# PF3D7_1306800, RED-like protein, putative in Plasmodium falciparum

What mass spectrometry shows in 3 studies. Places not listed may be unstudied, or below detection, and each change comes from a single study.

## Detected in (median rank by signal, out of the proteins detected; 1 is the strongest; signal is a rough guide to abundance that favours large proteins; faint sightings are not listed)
  cultured cells  no. 2000 of 3800 (2 studies, 1700 to 2300)
  gametocytes  no. 2300 of 4300 (1 study)
  asexual blood stage (Plasmodium falciparum with Homo sapiens)  no. 2800 of 5900 (1 study)